**Pseudomonas putida Integral membrane protein (PP_2526)**

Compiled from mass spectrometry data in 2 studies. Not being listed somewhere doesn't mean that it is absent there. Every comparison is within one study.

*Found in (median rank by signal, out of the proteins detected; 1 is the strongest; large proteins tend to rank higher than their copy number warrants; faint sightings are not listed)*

• cultured cells [rank 1400 of 2100 (1 study)]

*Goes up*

• fleQ deletion vs parent strain, in engineered Pseudomonas putida KT2440 strain 2162 cells: 1.8× (n=4)
• 24 h vs 8 h in tubes, in Pseudomonas putida KT2440 engineered strain 2595: 3.6× (n=3)